Title: RPS7, 40S ribosomal protein S7, Callithrix jacchus

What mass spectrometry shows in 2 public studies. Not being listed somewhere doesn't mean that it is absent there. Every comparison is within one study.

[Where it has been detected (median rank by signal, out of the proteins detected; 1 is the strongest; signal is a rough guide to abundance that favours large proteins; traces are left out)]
- testicular peritubular cells | #270 of 2200 (1 study)
- testis | #750 of 2500 (1 study)

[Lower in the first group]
- bleomycin (25 µg/ml, 24 h, analysed after 10 days) vs DMSO vehicle — immortalized marmoset testicular peritubular cells (iMKTPC) in culture — 1.6x (n=4)